ZMO0075 PhoH-like protein in Zymomonas mobilis

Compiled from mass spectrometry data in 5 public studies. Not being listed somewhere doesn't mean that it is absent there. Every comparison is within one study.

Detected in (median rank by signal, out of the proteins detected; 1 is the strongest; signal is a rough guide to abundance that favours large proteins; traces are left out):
- cultured cells: rank 420 of 1500 (5 studies, 400 to 490)

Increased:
- cell pellets of Zymomonas mobilis ZM4 expressing Caulobacter crescentus glycosyl hydrolase GH3 | cellobiose-adapted growth vs glucose growth | 1.6× (n=3)
- extracellular fraction (culture supernatant) of Zymomonas mobilis ZM4 expressing Caulobacter crescentus glycosyl hydrolase GH3 | cellobiose-adapted growth vs glucose growth | 2.5× (n=3)
- extracellular fraction (culture supernatant) of Zymomonas mobilis ZM4 expressing Caulobacter crescentus glycosyl hydrolase GH3 | sucrose-adapted growth vs glucose growth | 1.7× (n=3)
- Zymomonas mobilis ZM4 cells grown in rich medium with glucose | aerobic vs anaerobic growth, rich medium, stationary phase | 1.6× (n=3)

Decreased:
- Zymomonas mobilis ZM4 cultures grown anaerobically | 100% hydrolysate vs minimal medium | 1.5× (n=3)